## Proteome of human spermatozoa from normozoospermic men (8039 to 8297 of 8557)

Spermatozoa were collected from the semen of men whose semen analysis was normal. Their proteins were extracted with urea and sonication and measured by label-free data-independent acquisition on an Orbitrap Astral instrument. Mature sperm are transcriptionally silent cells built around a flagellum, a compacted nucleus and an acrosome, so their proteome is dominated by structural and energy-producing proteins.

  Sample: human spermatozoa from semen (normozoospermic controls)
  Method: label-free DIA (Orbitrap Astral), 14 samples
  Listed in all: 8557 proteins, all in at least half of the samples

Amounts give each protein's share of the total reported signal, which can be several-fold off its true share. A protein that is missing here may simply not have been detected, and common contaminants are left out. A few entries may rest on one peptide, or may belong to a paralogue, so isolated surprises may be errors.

Rank	Gene	Name	Abundance (ppm)	Found in
8039	MARCKSL1	MARCKS-related protein	2	7/14
8040	MTA1	Metastasis-associated protein MTA1	2	12/14
8041	SLC29A3	Equilibrative nucleoside transporter 3	2	9/14
8042	THBS3	Thrombospondin-3	2	10/14
8043	LYPD6B	Ly6/PLAUR domain-containing protein 6B	2	13/14
8044	MRPL21	Large ribosomal subunit protein bL21m	2	9/14
8045	TM2D2	TM2 domain-containing protein 2	2	7/14
8046	SLC5A12	Sodium-coupled monocarboxylate transporter 2	2	12/14
8047	TANK	TRAF family member-associated NF-kappa-B activator	2	13/14
8048	NFX1	Transcriptional repressor NF-X1	2	14/14
8049	MRPL48	Large ribosomal subunit protein mL48	2	13/14
8050	MTCL3	Microtubule cross-linking factor 3	2	8/14
8051	PACRGL	PACRG-like protein	2	12/14
8052	RPS6KA2	Ribosomal protein S6 kinase alpha-2	2	9/14
8053	TMLHE	Trimethyllysine dioxygenase, mitochondrial	2	11/14
8054	LLGL2	LLGL scribble cell polarity complex component 2	2	8/14
8055	ESPL1	Separin	2	13/14
8056	NBN	Nibrin	2	11/14
8057	EXT1	Exostosin-1	2	10/14
8058	ABCD4	Lysosomal cobalamin transporter ABCD4	2	12/14
8059	LARP6	La-related protein 6	2	7/14
8060	ABHD3	Phospholipase ABHD3	2	12/14
8061	PLIN2	Perilipin-2	1.9	7/14
8062	CHD8	Chromodomain-helicase-DNA-binding protein 8	1.9	9/14
8063	HAPLN3	Hyaluronan and proteoglycan link protein 3	1.9	12/14
8064	TRAF1	TNF receptor-associated factor 1	1.9	12/14
8065	PEX26	Peroxisome assembly protein 26	1.9	9/14
8066	CTNNA2	Catenin alpha-2	1.9	7/14
8067	SULT1A2	Sulfotransferase 1A2	1.9	7/14
8068	PPWD1	Peptidylprolyl isomerase domain and WD repeat-containing protein 1	1.9	14/14
8069	DSG3	Desmoglein-3	1.9	11/14
8070	NOC2L	Nucleolar complex protein 2 homolog	1.9	13/14
8071	IGKV2-28/IGKV2D-29/IGKV2D-30/…	Immunoglobulin kappa variable 2-28	1.9	9/14
8072	ATP13A2	Polyamine-transporting ATPase 13A2	1.9	13/14
8073	MATN3	Matrilin-3	1.9	14/14
8074	KRTCAP3	Keratinocyte-associated protein 3	1.9	10/14
8075	SRRM1	Serine/arginine repetitive matrix protein 1	1.9	12/14
8076	MRPS14	Small ribosomal subunit protein uS14m	1.9	10/14
8077	ATP6V1C2	V-type proton ATPase subunit C 2	1.9	11/14
8078	CLDN2	Claudin-2	1.9	12/14
8079	ARHGAP10	Rho GTPase-activating protein 10	1.9	13/14
8080	DYRK1B	Dual specificity tyrosine-phosphorylation-regulated kinase 1B	1.9	11/14
8081	CEP152	Centrosomal protein of 152 kDa	1.9	9/14
8082	MUC4	Mucin-4	1.8	9/14
8083	MTX3	Metaxin-3	1.8	8/14
8084	CDKL5	Cyclin-dependent kinase-like 5	1.8	9/14
8085	CCDC170	Coiled-coil domain-containing protein 170	1.8	9/14
8086	SLC9A9	Sodium/hydrogen exchanger 9	1.8	9/14
8087	CIZ1	Cip1-interacting zinc finger protein	1.8	12/14
8088	NDUFV3	NADH dehydrogenase [ubiquinone] flavoprotein 3, mitochondrial	1.8	8/14
8089	FCGR1A	High affinity immunoglobulin gamma Fc receptor I	1.8	10/14
8090	NUDT7	Peroxisomal coenzyme A diphosphatase NUDT7	1.8	12/14
8091	MAU2	MAU2 chromatid cohesion factor homolog	1.8	11/14
8092	PLAC8L1	PLAC8-like protein 1	1.8	10/14
8093	THOC1	THO complex subunit 1	1.8	8/14
8094	ARHGEF35	Rho guanine nucleotide exchange factor 35	1.8	11/14
8095	SDHAF2	Succinate dehydrogenase assembly factor 2, mitochondrial	1.8	9/14
8096	IL17RC	Interleukin-17 receptor C	1.8	9/14
8097	PNO1	RNA-binding protein PNO1	1.8	12/14
8098	PSMB10	Proteasome subunit beta type-10	1.8	10/14
8099	P3H3	Prolyl 3-hydroxylase 3	1.8	8/14
8100	MUC12	Mucin-12	1.8	7/14
8101	PADI4	Protein-arginine deiminase type-4	1.8	8/14
8102	RAB11FIP2	Rab11 family-interacting protein 2	1.8	14/14
8103	ITSN2	Intersectin-2	1.8	13/14
8104	EXOSC10	Exosome complex component 10	1.8	11/14
8105	NOSTRIN	Nostrin	1.8	12/14
8106	CAMSAP1	Calmodulin-regulated spectrin-associated protein 1	1.8	11/14
8107	PAF1	RNA polymerase II-associated factor 1 homolog	1.8	12/14
8108	SPECC1	Cytospin-B	1.8	8/14
8109	FUBP1	Far upstream element-binding protein 1	1.8	10/14
8110	TFB2M	Dimethyladenosine transferase 2, mitochondrial	1.8	12/14
8111	CEMIP	Cell migration-inducing and hyaluronan-binding protein	1.8	13/14
8112	KSR1	Kinase suppressor of Ras 1	1.8	10/14
8113	HARBI1	Putative nuclease HARBI1	1.8	10/14
8114	CDC73	Parafibromin	1.8	10/14
8115	ANKH	Mineralization regulator ANKH	1.8	11/14
8116	FAM149B1	Primary cilium assembly protein FAM149B1	1.8	9/14
8117	RNASEH2A	Ribonuclease H2 subunit A	1.8	9/14
8118	SNX21	Sorting nexin-21	1.8	10/14
8119	SLC35D1	Nucleotide sugar transporter SLC35D1	1.8	9/14
8120	MMACHC	Cyanocobalamin reductase / alkylcobalamin dealkylase	1.8	11/14
8121	NPY	Pro-neuropeptide Y	1.8	9/14
8122	TYROBP	TYRO protein tyrosine kinase-binding protein	1.8	8/14
8123	FLVCR2	Choline/ethanolamine transporter FLVCR2	1.7	11/14
8124	UNC119	Protein unc-119 homolog A	1.7	8/14
8125	WDR33	pre-mRNA 3' end processing protein WDR33	1.7	12/14
8126	RCC2	Protein RCC2	1.7	12/14
8127	PKD2	Polycystin-2	1.7	12/14
8128	GBP1	Guanylate-binding protein 1	1.7	8/14
8129	ST8SIA3	Alpha-N-acetylneuraminate alpha-2,8-sialyltransferase ST8SIA3	1.7	9/14
8130	MRTFA	Myocardin-related transcription factor A	1.7	10/14
8131	REC8	Meiotic recombination protein REC8 homolog	1.7	11/14
8132	ASB5	Ankyrin repeat and SOCS box protein 5	1.7	12/14
8133	SRSF10	Serine/arginine-rich splicing factor 10	1.7	8/14
8134	NELFA	Negative elongation factor A	1.7	11/14
8135	HAUS5	HAUS augmin-like complex subunit 5	1.7	11/14
8136	RBM27	RNA-binding protein 27	1.7	9/14
8137	PPP4R2	Serine/threonine-protein phosphatase 4 regulatory subunit 2	1.7	8/14
8138	LTB4R	Leukotriene B4 receptor 1	1.7	7/14
8139	CC2D2B	Protein CC2D2B	1.7	12/14
8140	ZKSCAN2	Zinc finger protein with KRAB and SCAN domains 2	1.7	9/14
8141	GTDC1	tRNA-queuosine alpha-mannosyltransferase	1.7	12/14
8142	CD180	CD180 antigen	1.7	8/14
8143	MYL9	Myosin regulatory light polypeptide 9	1.7	9/14
8144	ENG	Endoglin	1.7	10/14
8145	KLK14	Kallikrein-14	1.7	10/14
8146	MOCOS	Molybdenum cofactor sulfurase	1.7	8/14
8147	TDRD1	Tudor domain-containing protein 1	1.7	11/14
8148	RILPL2	RILP-like protein 2	1.7	8/14
8149	DDX50	ATP-dependent RNA helicase DDX50	1.7	8/14
8150	KLHL42	Kelch-like protein 42	1.7	10/14
8151	GRB7	Growth factor receptor-bound protein 7	1.7	11/14
8152	PAPOLB	Poly(A) polymerase beta	1.7	11/14
8153	MAP7D3	MAP7 domain-containing protein 3	1.7	8/14
8154	TEX28	Testis-specific protein TEX28	1.7	9/14
8155	GYG2	Glycogenin-2	1.7	9/14
8156	PCMTD2	Protein-L-isoaspartate O-methyltransferase domain-containing protein 2	1.7	7/14
8157	LSP1	Lymphocyte-specific protein 1	1.7	10/14
8158	MGLL	Monoglyceride lipase	1.7	10/14
8159	UNG	Uracil-DNA glycosylase	1.7	7/14
8160	ZGPAT	Zinc finger CCCH-type with G patch domain-containing protein	1.7	12/14
8161	PLRG1	Pleiotropic regulator 1	1.6	11/14
8162	SAYSD1	SAYSvFN domain-containing protein 1	1.6	8/14
8163	SLC2A4	Solute carrier family 2, facilitated glucose transporter member 4	1.6	12/14
8164	SHANK2	SH3 and multiple ankyrin repeat domains protein 2	1.6	10/14
8165	RNF19A	E3 ubiquitin-protein ligase RNF19A	1.6	10/14
8166	APPBP2	Amyloid protein-binding protein 2	1.6	10/14
8167	CDC14A	Dual specificity protein phosphatase CDC14A	1.6	10/14
8168	ZFYVE27	Protrudin	1.6	12/14
8169	ATP10A	Phospholipid-transporting ATPase VA	1.6	13/14
8170	TBC1D22B	TBC1 domain family member 22B	1.6	11/14
8171	THOC5	THO complex subunit 5	1.6	11/14
8172	IDS	Iduronate 2-sulfatase	1.6	7/14
8173	UTP15	U3 small nucleolar RNA-associated protein 15 homolog	1.6	13/14
8174	CTSO	Cathepsin O	1.6	12/14
8175	FRMD6	FERM domain-containing protein 6	1.6	10/14
8176	HCAR2	Hydroxycarboxylic acid receptor 2	1.6	9/14
8177	DRAP1	Dr1-associated corepressor	1.6	14/14
8178	PPHLN1	Periphilin-1	1.6	8/14
8179	MOK	MAPK/MAK/MRK overlapping kinase	1.6	8/14
8180	INPP5J	Phosphatidylinositol 4,5-bisphosphate 5-phosphatase A	1.6	9/14
8181	WDR36	WD repeat-containing protein 36	1.6	14/14
8182	POGLUT3	Protein O-glucosyltransferase 3	1.6	13/14
8183	TTC9	Tetratricopeptide repeat protein 9A	1.6	9/14
8184	FSTL3	Follistatin-related protein 3	1.6	11/14
8185	TMPRSS11D	Transmembrane protease serine 11D	1.6	7/14
8186	CD99	CD99 antigen	1.6	9/14
8187	WDR90	WD repeat-containing protein 90	1.6	12/14
8188	DHX16	Pre-mRNA-splicing factor ATP-dependent RNA helicase DHX16	1.6	14/14
8189	PRR22	Proline-rich protein 22	1.6	8/14
8190	PXDC1	PX domain-containing protein 1	1.6	7/14
8191	LRATD1	Protein LRATD1	1.6	9/14
8192	SDAD1	Protein SDA1 homolog	1.6	7/14
8193	C4B	Complement C4-B	1.6	8/14
8194	TMEM127	Transmembrane protein 127	1.6	9/14
8195	NR2C2	Nuclear receptor subfamily 2 group C member 2	1.6	8/14
8196	SNRPB2	U2 small nuclear ribonucleoprotein B''	1.6	8/14
8197	TMEM19	Transmembrane protein 19	1.6	8/14
8198	KIAA1549	UPF0606 protein KIAA1549	1.5	12/14
8199	CLCA4	Calcium-activated chloride channel regulator 4	1.5	12/14
8200	AQP3	Aquaporin-3	1.5	8/14
8201	HDAC3	Histone deacetylase 3	1.5	10/14
8202	PALMD	Palmdelphin	1.5	7/14
8203	APBB1IP	Amyloid beta A4 precursor protein-binding family B member 1-interacting protein	1.5	11/14
8204	OTUD1	OTU domain-containing protein 1	1.5	7/14
8205	GRK4	G protein-coupled receptor kinase 4	1.5	12/14
8206	PCIF1	mRNA (2'-O-methyladenosine-N(6)-)-methyltransferase	1.5	11/14
8207	R3HDM2	R3H domain-containing protein 2	1.5	7/14
8208	F10	Coagulation factor X	1.5	8/14
8209	HAL	Histidine ammonia-lyase	1.5	11/14
8210	CLN3	Battenin	1.5	7/14
8211	MKNK1	MAP kinase-interacting serine/threonine-protein kinase 1	1.5	10/14
8212	JAM3	Junctional adhesion molecule C	1.5	9/14
8213	PTPRG	Receptor-type tyrosine-protein phosphatase gamma	1.5	10/14
8214	CDC42EP4	Cdc42 effector protein 4	1.5	10/14
8215	SPRING1	SREBP regulating gene protein	1.5	11/14
8216	ATF7IP	Activating transcription factor 7-interacting protein 1	1.5	11/14
8217	PTPN2	Tyrosine-protein phosphatase non-receptor type 2	1.5	9/14
8218	TAB2	TGF-beta-activated kinase 1 and MAP3K7-binding protein 2	1.5	8/14
8219	TEC	Tyrosine-protein kinase Tec	1.5	14/14
8220	DTX3	Probable E3 ubiquitin-protein ligase DTX3	1.5	10/14
8221	TMCO3	Transmembrane and coiled-coil domain-containing protein 3	1.5	7/14
8222	ARL6IP4	ADP-ribosylation factor-like protein 6-interacting protein 4	1.5	9/14
8223	STX11	Syntaxin-11	1.5	9/14
8224	GREM1	Gremlin-1	1.5	11/14
8225	EIF4B	Eukaryotic translation initiation factor 4B	1.5	12/14
8226	RASSF6	Ras association domain-containing protein 6	1.5	7/14
8227	PSTPIP2	Proline-serine-threonine phosphatase-interacting protein 2	1.5	8/14
8228	KDM3A	Lysine-specific demethylase 3A	1.5	13/14
8229	GIMAP4	GTPase IMAP family member 4	1.5	9/14
8230	COQ3	Ubiquinone biosynthesis O-methyltransferase, mitochondrial	1.5	11/14
8231	RMDN2	Regulator of microtubule dynamics protein 2	1.5	14/14
8232	OGFRL1	Opioid growth factor receptor-like protein 1	1.5	7/14
8233	STOML1	Stomatin-like protein 1	1.5	8/14
8234	WDR17	WD repeat-containing protein 17	1.5	7/14
8235	ZDHHC4	Palmitoyltransferase ZDHHC4	1.5	7/14
8236	BMP2K	BMP-2-inducible protein kinase	1.5	11/14
8237	SVIL	Supervillin	1.5	12/14
8238	CPXM2	Inactive carboxypeptidase-like protein X2	1.5	11/14
8239	RHOBTB3	Rho-related BTB domain-containing protein 3	1.5	9/14
8240	TMEM243	Transmembrane protein 243	1.5	8/14
8241	CDK5RAP2	CDK5 regulatory subunit-associated protein 2	1.4	11/14
8242	THAP5	THAP domain-containing protein 5	1.4	12/14
8243	WDR75	WD repeat-containing protein 75	1.4	10/14
8244	FAM117B	Protein FAM117B	1.4	7/14
8245	POLR3A	DNA-directed RNA polymerase III subunit RPC1	1.4	9/14
8246	FZR1	Fizzy-related protein homolog	1.4	9/14
8247	BPIFB2	BPI fold-containing family B member 2	1.4	8/14
8248	CHN2	Beta-chimaerin	1.4	9/14
8249	ENPP2	Autotaxin	1.4	10/14
8250	CUEDC2	CUE domain-containing protein 2	1.4	9/14
8251	CTSW	Cathepsin W	1.4	7/14
8252	GABRG1	Gamma-aminobutyric acid receptor subunit gamma-1	1.4	8/14
8253	MAGEC2	Melanoma-associated antigen C2	1.4	12/14
8254	NHEJ1	Non-homologous end-joining factor 1	1.4	13/14
8255	VIRMA	Protein virilizer homolog	1.4	11/14
8256	ZDHHC6	Palmitoyltransferase ZDHHC6	1.4	10/14
8257	GOLIM4	Golgi integral membrane protein 4	1.4	11/14
8258	IGHV3-23/IGHV3-30/IGHV3-30-5	Immunoglobulin heavy variable 3-23	1.4	9/14
8259	RSL1D1	Ribosomal L1 domain-containing protein 1	1.4	14/14
8260	PLK1	Serine/threonine-protein kinase PLK1	1.4	12/14
8261	HECA	Headcase protein homolog	1.4	14/14
8262	KDM4B	Lysine-specific demethylase 4B	1.4	13/14
8263	SYP	Synaptophysin	1.4	8/14
8264	TGFBI	Transforming growth factor-beta-induced protein ig-h3	1.4	11/14
8265	AKR1C1	Aldo-keto reductase family 1 member C1	1.4	10/14
8266	RNASE7	Ribonuclease 7	1.4	9/14
8267	SLC2A13	Proton myo-inositol cotransporter	1.4	11/14
8268	GTF2A1L	TFIIA-alpha and beta-like factor	1.4	7/14
8269	FAM53C	Protein FAM53C	1.4	8/14
8270	RBMY1A1/RBMY1C	RNA-binding motif protein, Y chromosome, family 1 member A1	1.4	11/14
8271	LGALS4	Galectin-4	1.4	10/14
8272	ZNF285	Zinc finger protein 285	1.4	8/14
8273	KDM5B	Lysine-specific demethylase 5B	1.4	10/14
8274	OAZ2	Ornithine decarboxylase antizyme 2	1.4	11/14
8275	VSIR	V-type immunoglobulin domain-containing suppressor of T-cell activation	1.4	10/14
8276	MMP15	Matrix metalloproteinase-15	1.4	10/14
8277	TMEM161A	Transmembrane protein 161A	1.4	8/14
8278	PDK2	[Pyruvate dehydrogenase (acetyl-transferring)] kinase isozyme 2, mitochondrial	1.4	7/14
8279	CASK	Peripheral plasma membrane protein CASK	1.3	9/14
8280	LRRK2	Leucine-rich repeat serine/threonine-protein kinase 2	1.3	10/14
8281	EFCC1	EF-hand and coiled-coil domain-containing protein 1	1.3	12/14
8282	GAREM1	GRB2-associated and regulator of MAPK protein 1	1.3	11/14
8283	TMEM184B	Transmembrane protein 184B	1.3	8/14
8284	PBRM1	Protein polybromo-1	1.3	10/14
8285	ZFYVE9	Zinc finger FYVE domain-containing protein 9	1.3	12/14
8286	UBTF	Nucleolar transcription factor 1	1.3	10/14
8287	DLGAP1	Disks large-associated protein 1	1.3	13/14
8288	ADSS1	Adenylosuccinate synthetase isozyme 1	1.3	11/14
8289	RAD17	Cell cycle checkpoint protein RAD17	1.3	12/14
8290	MARF1	Meiosis regulator and mRNA stability factor 1	1.3	12/14
8291	KCNK1	Potassium channel subfamily K member 1	1.3	8/14
8292	NRIP3	Nuclear receptor-interacting protein 3	1.3	10/14
8293	VEZT	Vezatin	1.3	9/14
8294	ALKBH5	RNA demethylase ALKBH5	1.3	11/14
8295	FAM117A	Protein FAM117A	1.3	10/14
8296	PTX3	Pentraxin-related protein PTX3	1.3	9/14
8297	FAAP100	Fanconi anemia core complex-associated protein 100	1.3	7/14